**Acyl-CoA synthetase (PF3D7_0215000) in Plasmodium falciparum**

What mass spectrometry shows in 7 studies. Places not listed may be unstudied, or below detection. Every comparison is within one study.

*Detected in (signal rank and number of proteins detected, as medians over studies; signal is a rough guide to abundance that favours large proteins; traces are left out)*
gametocytes  rank 74 of 4300 (1 study)
cultured cells  rank 730 of 3800 (2 studies, 290 to 1200)
stage V gametocytes  rank 660 of 2300 (1 study)
asexual blood stage (Plasmodium falciparum with Homo sapiens)  rank 1400 of 5900 (1 study)
cultured cells (Plasmodium falciparum with Homo sapiens)  rank 1800 of 2600 (1 study)

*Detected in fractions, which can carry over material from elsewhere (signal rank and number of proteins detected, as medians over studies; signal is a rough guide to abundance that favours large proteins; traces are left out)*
gametocytes, 45-60% sucrose fraction  rank 81 of 1700 (1 study)
gametocytes, 35-45% sucrose fraction  rank 150 of 1700 (1 study)
gametocytes, 25-35% sucrose fraction  rank 180 of 1600 (1 study)

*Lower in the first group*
GD1 knockout vs wild type, day 5 [Plasmodium falciparum gametocytes in cultured human red blood cells]: 1.7× (n=5)

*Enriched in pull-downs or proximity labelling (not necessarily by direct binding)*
Pfs230-FLAG pull-down vs wild-type (untagged) pull-down [anti-FLAG pull-downs from stage V gametocytes of Plasmodium falciparum NF54/iGP2]: quantified only in Pfs230-FLAG (n=3)